Title: Gallus gallus EF hand-containing protein 1 (EFHD1)

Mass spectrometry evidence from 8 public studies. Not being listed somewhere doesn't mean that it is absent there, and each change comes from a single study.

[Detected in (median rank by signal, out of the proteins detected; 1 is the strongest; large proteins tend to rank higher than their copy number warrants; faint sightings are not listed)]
* skeletal muscle | rank 410 of 1000 (1 study)
* liver | rank 1900 of 5300 (1 study)
* DT40 cells | rank 1900 of 5100 (2 studies, 1700 to 2100)
* chondrogenic micromass culture | rank 2500 of 5900 (1 study)
* brain | rank 3700 of 6300 (1 study)
* midbrain | rank 3600 of 5800 (1 study)

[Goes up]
* day 15 vs day 1 of chondrogenic culture [chondrogenic micromass cultures from chicken embryonic limb bud chondroprogenitor cells]: 5.7× (n=3)

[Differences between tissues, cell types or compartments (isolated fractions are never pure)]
* migrasomes (collagen) vs cell body [Gallus gallus embryo cells]: 2.1× lower (n=3)
* migrasomes (trypsin) vs cell body [Gallus gallus embryo cells]: 1.9× lower (n=2)